**Yersinia pestis serC (Phosphoserine aminotransferase)**

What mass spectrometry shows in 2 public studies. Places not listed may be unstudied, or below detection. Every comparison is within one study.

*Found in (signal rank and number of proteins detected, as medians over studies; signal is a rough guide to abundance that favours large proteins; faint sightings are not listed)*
- cultured cells [#92 of 1600 (1 study)]
- flea proventriculus (Yersinia pestis with Xenopsylla cheopis) [#360 of 1300 (1 study)]

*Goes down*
- hdfR deletion vs wild type, grown at 21 °C — Yersinia pestis KIM10+ grown in LB broth at 21 °C to mid-exponential phase — 1.5-fold (n=5)